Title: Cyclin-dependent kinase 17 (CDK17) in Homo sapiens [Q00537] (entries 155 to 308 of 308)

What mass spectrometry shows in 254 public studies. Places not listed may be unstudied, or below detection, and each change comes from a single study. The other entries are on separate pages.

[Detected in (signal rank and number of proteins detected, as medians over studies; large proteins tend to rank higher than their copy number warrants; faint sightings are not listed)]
- medulloblastoma	rank 5300 of 8200 (1 study)
- Calu-3 cells (Homo sapiens with Severe acute respiratory syndrome coronavirus 2)	rank 5000 of 7400 (1 study)
- HCT116 cells	rank 5300 of 8200 (4 studies, 4200 to 6000)
- embryoid bodies	rank 5000 of 7200 (1 study)
- SK-MEL-147 cells	rank 5200 of 8000 (1 study)
- medulloblastoma tumor	rank 5300 of 8300 (1 study)
- HaCaT cells	rank 5400 of 8400 (1 study)
- U-87 MG cells	rank 5100 of 7400 (1 study)
- OV81.2 cells	rank 5000 of 7200 (1 study)
- A549 cells	rank 5100 of 7500 (5 studies, 4200 to 5600)
- cultured cancer cells	rank 5400 of 8300 (1 study)
- HEK293T cells	rank 5300 of 7800 (7 studies, 4400 to 6600)
- SK-N-BE(2) cells	rank 5200 of 7600 (1 study)
- induced neurons	rank 5200 of 7600 (3 studies, 3600 to 5600)
- SH-SY5Y cells	rank 5800 of 9400 (5 studies, 5500 to 6600)
- LPS141 cells	rank 5500 of 8200 (1 study)
- SK-MEL-2 cells	rank 5400 of 8000 (1 study)
- D283 Med cells	rank 5900 of 9600 (1 study)
- OPM-2 cells	rank 5400 of 8100 (1 study)
- DLD-1 cells	rank 5900 of 9300 (2 studies, 5800 to 5900)
- PC-3 cells	rank 5500 of 8300 (2 studies, 5200 to 5900)
- NCI-H660 cells	rank 6000 of 9500 (1 study)
- Merkel cell carcinoma xenograft tumor (Homo sapiens with Mus musculus)	rank 6400 of 11000 (1 study)
- MAST109 cells	rank 5900 of 8700 (1 study)
- A375 cells	rank 6000 of 9000 (1 study)
- 1321N1 cells	rank 6600 of 11000 (1 study)
- Mast97 cells	rank 6000 of 8700 (1 study)
- LS180 cells	rank 7600 of 11000 (1 study)

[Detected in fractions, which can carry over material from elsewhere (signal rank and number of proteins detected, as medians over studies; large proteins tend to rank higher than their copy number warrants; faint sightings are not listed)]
- dermal fibroblasts, extracellular matrix	rank 360 of 1400 (1 study)
- nasal epithelial cells, mucus	rank 710 of 4000 (1 study)
- bronchial epithelial cells, mucus	rank 780 of 4000 (1 study)
- NCCIT cells, membranes	rank 950 of 3400 (1 study)
- LS1034 cells, culture medium	rank 1600 of 5700 (1 study)

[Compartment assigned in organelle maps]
- nucleus	U2OS cells

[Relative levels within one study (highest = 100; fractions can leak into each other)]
- CAL-51 cells 100, MDA-MB-157 cells 82, HCC1419 cells 69, SUM149PT cells 62, down to T47D cells 45
- SUM185PE cells 100, MDA-MB-231 cells 77, BT-549 cells 73, MDA-MB-453 cells 70, down to HCC2157 cells 48
- RKO cells 100, induced pluripotent stem cells 23, HT-29 cells 17
- TALL-104 cells 100, CCRF-HSB-2 cells 78, CCRF-SB cells 75, COG-LL-394h cells 75, down to BE-13 cells 31
- HUVEC 100, iPSC-derived endothelial cells 94, induced pluripotent stem cells 21
- pelvis 100, vertebra 47
- RPE1 cells 100, HEK293T cells 38, HCT116 cells 36, U2OS cells 31

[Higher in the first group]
- human Calu-3 cells; SARS-CoV-2 infection (24 h) vs mock: 1.4-fold (n=3)
- cultured human cells (FamC set); Torin plus CK2 inhibitor vs Torin alone: 1.3-fold (n=4)
- cultured human cells (FamB set); Torin plus CK2 inhibitor vs Torin alone: 1.4-fold (n=4)
- FACS-sorted erythroid cells from in vitro differentiation of human CD34+ hematopoietic stem and progenitor cells; late basophilic stage vs proerythroblast/early basophilic stage: 1.6-fold (n=4)
- FACS-sorted erythroid cells from in vitro differentiation of human CD34+ hematopoietic stem and progenitor cells; polychromatophilic stage vs late basophilic stage: 2.8-fold (n=4)
- FACS-sorted erythroid cells from in vitro differentiation of human CD34+ hematopoietic stem and progenitor cells; orthochromatic stage vs polychromatophilic stage: 2.9-fold (n=4)
- human HCCLM3 hepatocellular carcinoma cells; TGFB1 (10 ng/mL, 48 h) vs untreated: 1.6-fold (n=3)
- human HFFF-TERT fibroblasts; MG132 (from 2 h after infection) vs no MG132, in vaccinia virus infection at 12 h: 1.3-fold (n=3)
- human HFFF-TERT telomerase-immortalised foreskin fibroblasts; MVA infection with cytosine arabinoside (18 h) vs mock-infected: 1.6-fold (n=2)
- H9 human embryonic stem cells differentiating into induced neurons by NGN2 induction; day 2 vs day 0 of neuronal differentiation: 1.5-fold (n=2)
- H9 human embryonic stem cells differentiating into induced neurons by NGN2 induction; day 4 vs day 0 of neuronal differentiation: 1.6-fold (n=2)
- H9 human embryonic stem cells differentiating into induced neurons by NGN2 induction; day 6 vs day 0 of neuronal differentiation: 2-fold (n=2)
- H9 human embryonic stem cells differentiating into induced neurons by NGN2 induction; day 8 vs day 0 of neuronal differentiation: 2-fold (n=2); this study has 2 more such comparisons
- human iPSC-derived endothelial cells vs human induced pluripotent stem cells; iPSC-derived endothelial cells (day 21) vs undifferentiated iPSCs: 4.8-fold (n=3)
- human NGN3-inducible iPSC-derived neurons (NGN3m line) differentiated in culture; day 5 vs day 0 of doxycycline-induced NGN3 differentiation: 1.6-fold (n=3)
- human NGN3-inducible iPSC-derived neurons (NGN3m line) differentiated in culture; day 5 vs day 3 of doxycycline-induced NGN3 differentiation: 1.5-fold (n=3)
- human Ff-I01 iPSCs differentiated into hepatocyte-like cells in 2D culture; day 4 of differentiation vs day 0 iPSCs: 1.6-fold (n=2)
- human JMSU1 bladder cancer cells; erdafitinib-resistant vs parental: 1.6-fold (n=3)
- human ReNcell neural stem cells differentiated into neurons; day 3 vs day 0 of neuronal induction, 2D culture: 1.6-fold (n=2)
- human ReNcell neural stem cells differentiated into neurons; day 8 vs day 0 of neuronal induction, 2D culture: 1.4-fold (n=2)
- human ReNcell neural stem cells differentiated into neurons; day 3 vs day 0 of neuronal induction, 3D culture: 1.3-fold (n=2)
- human induced pluripotent stem cell-derived retinal pigment epithelium monolayers; 12 h after enzymatic dissociation vs undissociated monolayer: 1.7-fold (n=3)
- in vitro differentiated human SGBS adipocytes; 10 µM TBBPA vs DMSO (8 days): 1.8-fold (n=4)
- human SW1222 colorectal cancer cells; acidic pH 6.4 vs pH 7.4, both in hypoxia: 1.7-fold (n=3)
- tissue-engineered human veins; reconditioning with whole blood vs decellularized: 1.3-fold (n=15)

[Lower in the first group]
- human 1BR3-hTERT immortalized fibroblasts; 6 Gy irradiation (48 h) vs untreated, in PBRM1 knockout cells: 1.4-fold (n=2)
- human ASC/TERT1 adipose-derived mesenchymal stem cells carrying an empty vector; osteogenic induction for 14 days vs growth medium (day 0), mock control cells: 2.2-fold (n=3)
- human ASC/TERT1 adipose-derived mesenchymal stem cells carrying a control shRNA vector; osteogenic induction for 14 days vs growth medium (day 0), control shRNA cells: 2.5-fold (n=3)
- primary B cells isolated from human peripheral blood and cultured; EBV infection (4 days) vs uninfected: 1.6-fold (n=3)
- primary B cells isolated from human peripheral blood and cultured; EBV infection (7 days) vs uninfected: 1.5-fold (n=3)
- human HEK293 cells; BI03058451 (1 µM, 24 h) vs DMSO: 2-fold (n=3)
- human HEK293 cells; cycloheximide (100 µg/ml, 24 h) vs DMSO: 2.2-fold (n=3)
- human HEK293 cells; CC-885 (1 µM, 24 h) vs DMSO: 2-fold (n=3)
- human HEK293 wild-type cells; hypoxia (1% O2, 1 week) vs normoxia (21% O2): 2.4-fold (n=3)
- human HEK cells with inducible His-tagged SPG7; doxycycline-induced SPG7 E409Q vs uninduced (DMSO): 1.5-fold (n=5)
- human HEK293T cells; MARCHF6 knockout vs non-targeting control: 1.4-fold (n=3)
- human Huh7 hepatoma cells; MERS-CoV infection (24 h) vs mock: 1.4-fold (n=3)
- proliferative early-passage human IMR90 lung fibroblasts; DMAG-17 (3 days) vs untreated: 1.7-fold (n=3)
- induced hepatocytes differentiated from human iPSCs in culture vs human induced pluripotent stem cells; induced hepatocytes vs iPSCs, both control: 1.7-fold (n=5)
- human induced pluripotent stem cells 201B7 vs human dermal fibroblasts HDF1388 in culture; iPSC 201B7 vs parental dermal fibroblasts: 2-fold (n=3)
- human KOLF2.1J iPSCs differentiated into neurons in culture; day 14 of neuronal differentiation vs undifferentiated iPSCs: 1.7-fold (n=5)
- human Ff-I01 iPSCs differentiated into hepatocyte-like cells in 2D culture; day 21 of differentiation vs day 0 iPSCs: 1.8-fold (n=3)
- human jejunal enteroids derived from adult stem cells; apical-out suspension culture vs Matrigel culture, both in differentiation medium for 6 days: quantified only in Matrigel enteroids (n=4)
- human K029A melanoma cells; chronic BRAF-inhibitor resistant vs parental, both DMSO-treated: 2.6-fold (n=3)
- human KGN granulosa tumor cells; PUM2 siRNA vs non-targeting siRNA: 1.5-fold (n=3)
- immortalized human KM155C25 skeletal muscle satellite cells; differentiation day 1 (24 h) vs proliferating myoblasts (day -1): 1.6-fold (n=3)
- immortalized human KM155C25 skeletal muscle satellite cells; differentiation day 2 (48 h) vs proliferating myoblasts (day -1): 1.4-fold (n=3)
- human MCF-7 breast cancer cells FACS-sorted from 3D spheroids; co-culture with neural progenitor cells vs spheroids alone: 1.3-fold (n=4)
- human OE33 oesophageal adenocarcinoma cells; radioresistant OE33R vs parental radiosensitive OE33P: 2.2-fold (n=4)
- human OMM2.5 uveal melanoma cells expressing Cas9 with a doxycycline-inducible CDS2 sgRNA; doxycycline-induced CDS2 knockout vs DMSO vehicle: 1.6-fold (n=3)
- human PaTu-8902 pancreatic cancer cells; 5 uM brequinar (24 h) vs DMSO: 1.4-fold (n=3)
- human PaTu-8988T pancreatic cancer cells; 5 uM brequinar (24 h) vs DMSO: 1.4-fold (n=3)
- single human RKO cells; fixed for 20 min (0.3) vs fresh: 1.6-fold (n=17)
- human RPE1 cells arrested in G1 with palbociclib; palbociclib alone (enlarged) vs palbociclib plus Torin1 for 6 days: 1.7-fold (n=3)
- human SH-SY5Y neuroblastoma cells; differentiation for 10 days vs undifferentiated, wild type: 2.6-fold (n=3)
- human WI-38 fibroblast cells; aging vs control: 1.4-fold

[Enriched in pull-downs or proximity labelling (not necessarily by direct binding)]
- XO44 probe pull-downs from human HEK293T cells; XO44 probe pull-down vs no-probe control: quantified only in Probe only (n=2)
- GFP-Trap pull-downs from human hTERT-RPE1 cells stably expressing GFP-WDFY2 vs GFP-Trap pull-downs from human hTERT-RPE1 cells stably expressing GFP; GFP-WDFY2 pull-down vs GFP alone: quantified only in GFP-WDFY2 (n=3)
- streptavidin pull-downs from human cells with doxycycline-induced NRAS Q61R expression after 14 days of senescence induction; 673A-MA probe pull-down vs DMSO no-probe control: quantified only in 673A-MA probe (n=4)
- streptavidin pull-downs of biotinylated proteins from human RKO cells expressing TurboID-TRIM52 vs streptavidin pull-downs of biotinylated proteins from human RKO cells expressing TurboID-EGFP; TurboID-TRIM52 pull-down vs TurboID-EGFP pull-down, both untreated: 2.2-fold (n=3)
- streptavidin pull-downs from human RPE1 cells; XO44 probe vs DMSO without probe: 3.3-fold (n=2)
- streptavidin pull-downs of biotinylated proteins from human RPE1 cells stably expressing mCherry-p62; miniTurbo-mCherry-p62 proximity labelling vs mCherry-p62 without miniTurbo: 2.6-fold (n=4)

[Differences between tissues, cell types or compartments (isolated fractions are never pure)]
- extracellular vesicles isolated by density gradient from postmortem brain tissue of individuals with Alzheimer's disease; density fraction 7 (mitochondria-enriched EVs) vs fraction 4 (endo-lysosomal-enriched EVs): 5.4-fold higher (n=8)
- Homo sapiens; cancer-associated fibroblasts vs cancer cell lines: 2.7-fold higher (n=3)
- Homo sapiens; foreskin fibroblasts vs HS980 embryonic stem cells: 1.3-fold higher (n=3)
- Homo sapiens; hepatic stellate cells vs hepatocytes: 13-fold higher (n=3)
- Homo sapiens; HepG2 cells vs PH5CH hepatocytes: 2.3-fold lower (n=3)
- Homo sapiens; HUVECs vs iPSCs: 4.2-fold higher (n=3)
- Homo sapiens; liver sinusoidal endothelial cells vs hepatocytes: 7-fold higher (n=3)
- Homo sapiens; stroma vs tumor epithelium: 2.8-fold higher (n=15)
- Homo sapiens; RKO cells vs iPSCs: 4.2-fold higher (n=3)
- Homo sapiens; skull vs pelvis: 4.7-fold lower (n=15)

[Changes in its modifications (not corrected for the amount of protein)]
- S105 phosphorylation (Q00537): human DLD-1 cells; 10% serum (10 min) vs untreated: 5.6-fold lower (n=4)
- S105 phosphorylation (Q00537): human SU-DHL-4 cells; additional 10% serum (10 min) vs untreated: 8.6-fold higher (n=4)
- S122 phosphorylation (Q00537): differentiated human SGBS adipocytes at day 12; 2 µM rosiglitazone vs solvent control: 2.5-fold lower (n=4)
- S122 phosphorylation (Q00537): human SU-DHL-4 cells; additional 10% serum (10 min) vs untreated: 3.1-fold higher (n=4)
- S137 phosphorylation (Q00537): human A549 cells; HBSS starvation (1 h) vs fed DMEM: 1.9-fold higher (n=6)
- S137 phosphorylation (Q00537): washed blood platelets from healthy adult volunteers; CRP-XL (10 µg/ml, 5 min) vs resting: 1.5-fold higher (n=5)
- S137 phosphorylation (Q00537): human HCT116 cells; Salmonella infection (30 min) vs uninfected: 1.6-fold higher (n=3)
- S137 phosphorylation (Q00537): human hepatocellular carcinoma cells, phosphopeptide-enriched; glucagon vs vehicle: 2.7-fold higher (n=4)
- S137 phosphorylation (Q00537): human MDA-MB-231 breast cancer cells; 500 nM HSND80 (24 h) vs DMSO: 2.2-fold lower (n=4)
- S137 phosphorylation (Q00537): human OVCAR5 ovarian cancer cells; cisplatin for 24 h vs untreated, V5 control cells: quantified only in V5 untreated (n=4)
- S137 phosphorylation (Q00537): human OVCAR5 ovarian cancer cells; cisplatin for 24 h vs untreated, V5-CT45 cells: quantified only in CT45 untreated (n=4)
- S137 phosphorylation (Q00537): differentiated human SGBS adipocytes at day 12; 2 µM rosiglitazone vs solvent control: 3.1-fold lower (n=4)
- S137 phosphorylation (Q00537): differentiated human SGBS adipocytes at day 12 vs human SGBS preadipocytes; differentiated adipocytes (solvent) vs preadipocytes: 3.3-fold lower (n=4)
- S137 phosphorylation (Q00537): human SW-480 colorectal adenocarcinoma cells; LB-100 (4 µM, 12 h) vs untreated: 2.8-fold higher (n=4)
- S146 phosphorylation (Q00537): washed blood platelets from healthy adult volunteers; CRP-XL (10 µg/ml, 5 min) vs resting: 2-fold higher (n=5)
- S146 phosphorylation (Q00537): human NCI-H358 lung cancer cells; MRTX1257 (72 h) vs DMSO: 1.5-fold lower (n=4)
- S146 phosphorylation (Q00537): human HCT116 cells; Salmonella infection (30 min) vs uninfected: 1.6-fold higher (n=3)
- S146 phosphorylation (Q00537): human Jurkat T cells; activation for 6 h vs unstimulated: 1.9-fold lower (n=3)
- S146 phosphorylation (Q00537): human MCF7 breast cancer cells; tamoxifen-resistant (TAMR) vs parental, both serum-starved and unstimulated: 3.8-fold higher (n=3)
- S165 phosphorylation (Q00537): human cardiac myocytes (HCM) in culture; 10% serum (10 min) vs untreated: 1.7-fold higher (n=4)
- S165 phosphorylation (Q00537): human retinal pigment epithelial cells; okadaic acid vs untreated: 1.4-fold higher (n=3)
- S173 phosphorylation (Q00537): washed blood platelets from healthy adult volunteers; CRP-XL (10 µg/ml, 5 min) vs resting: 1.3-fold higher (n=5)
- S180 phosphorylation (Q00537): human A549 cells; HBSS starvation (1 h) vs fed DMEM: 2-fold higher (n=6)
- S180 phosphorylation (Q00537): washed blood platelets from healthy adult volunteers; CRP-XL (10 µg/ml, 5 min) vs resting: 1.4-fold higher (n=5)
- S180 phosphorylation (Q00537): human HCT116 cells; Salmonella infection (30 min) vs uninfected: 1.9-fold higher (n=3)
- S180 phosphorylation (Q00537): human OVCAR5 ovarian cancer cells; cisplatin for 24 h vs untreated, V5-CT45 cells: 2.1-fold lower (n=4)
- S180 phosphorylation (Q00537): human RPE-1 retinal pigment epithelial cells; DYRK1A(WT)-SFB overexpression vs parental: 1.7-fold lower (n=4)
- S180 phosphorylation (Q00537): human RPE-1 retinal pigment epithelial cells; kinase-dead DYRK1A(K188R)-SFB vs wild-type DYRK1A-SFB overexpression: 1.4-fold higher (n=4)
- S180 phosphorylation (Q00537): differentiated human SGBS adipocytes at day 12 vs human SGBS preadipocytes; differentiated adipocytes (solvent) vs preadipocytes: 7.1-fold lower (n=4)
- S180 phosphorylation (Q00537): human pluripotent stem cells differentiating into cerebral organoids; 4 days vs 0 min of differentiation: 1.4-fold higher (n=4)
- S180 phosphorylation (Q00537): human pluripotent stem cells differentiating into cerebral organoids; 8 days vs 0 min of differentiation: 1.8-fold higher (n=4)
- S180 phosphorylation (Q00537): human SW-480 colorectal adenocarcinoma cells; LB-100 (4 µM, 12 h) vs untreated: 2.8-fold higher (n=4)
- S182 phosphorylation (Q00537): human BL-2 Burkitt lymphoma cells; 30 min anti-IgM stimulation vs unstimulated, both with DMSO solvent: 1.5-fold higher (n=2)
- S182 phosphorylation (Q00537): human RPE1 epithelial cells; DYRK1B-SFB overexpression (doxycycline, 36 h) vs DYRK1B control line: 2.6-fold higher (n=2)
- S75 phosphorylation (Q00537): human BT-474 cells; 10% serum (10 min) vs untreated: 1.9-fold lower (n=4)
- S75 phosphorylation (Q00537): human MCF7 breast cancer cells; tamoxifen-resistant (TAMR) vs parental, both serum-starved and unstimulated: 12-fold higher (n=3)
- S9 phosphorylation (Q00537): human HCT116 cells; Salmonella infection (30 min) vs uninfected: 2.2-fold higher (n=3)
- S92 phosphorylation (Q00537): washed blood platelets from healthy adult volunteers; CRP-XL (10 µg/ml, 5 min) vs resting: 2.3-fold lower (n=5)
- S92 phosphorylation (Q00537): human DLD-1 cells; 10% serum (10 min) vs untreated: 1.8-fold lower (n=4)
- S92 phosphorylation (Q00537): human hepatocellular carcinoma cells, phosphopeptide-enriched; glucagon vs vehicle: 1.8-fold lower (n=4)
- S92 phosphorylation (Q00537): human T24 bladder cancer cells; hypoxia and glucose deprivation vs normoxia and glucose-replete: 2.6-fold higher (n=3)